== PBS1, Serine/threonine-protein kinase PBS1 in Arabidopsis thaliana ==

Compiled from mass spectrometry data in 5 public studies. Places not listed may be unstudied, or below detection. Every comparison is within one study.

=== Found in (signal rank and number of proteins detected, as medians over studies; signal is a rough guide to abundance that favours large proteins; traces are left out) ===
whole plant [rank 5300 of 10000 (1 study)]

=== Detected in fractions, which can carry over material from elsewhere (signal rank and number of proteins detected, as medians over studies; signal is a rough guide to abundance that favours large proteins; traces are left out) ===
cultured cells, clathrin-coated vesicles [rank 1000 of 3400 (1 study)]

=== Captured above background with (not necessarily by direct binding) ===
CASP1-TurboID vs cytosolic TurboID — streptavidin pull-downs from roots of Arabidopsis thaliana seedlings fed biotin — 52× (n=3)
TurboID-YFP-LTI6b pull-down vs untagged Col-0 background — streptavidin pull-downs from biotin-treated Col-0 seedlings expressing TurboID-YFP-LTI6b vs streptavidin pull-downs from biotin-treated Col-0 seedlings without TurboID construct — quantified only in LTI6b in Col-0 (n=3)

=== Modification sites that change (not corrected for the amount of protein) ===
S21 phosphorylation (Q9FE20): phosphate vs phosphate-starved — Arabidopsis thaliana suspension cell cultures — quantified only in phosphate (n=4)
S405 and/or S410 phosphorylation (Q9FE20): phosphate vs phosphate-starved — Arabidopsis thaliana suspension cell cultures — quantified only in starved (n=4)